== UBE2D1 Ubiquitin conjugating enzyme E2 D1, Chlorocebus sabaeus ==

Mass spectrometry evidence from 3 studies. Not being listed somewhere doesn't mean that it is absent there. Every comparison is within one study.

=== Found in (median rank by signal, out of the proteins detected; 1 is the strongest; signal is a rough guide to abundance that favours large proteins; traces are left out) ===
- COS-7 cells | no. 1900 of 7900 (1 study)
- Vero E6 cells | no. 2200 of 5100 (2 studies, 310 to 4200)
- Vero E6 cells (Chlorocebus sabaeus with Severe acute respiratory syndrome coronavirus 2) | no. 2500 of 5200 (2 studies, 710 to 4300)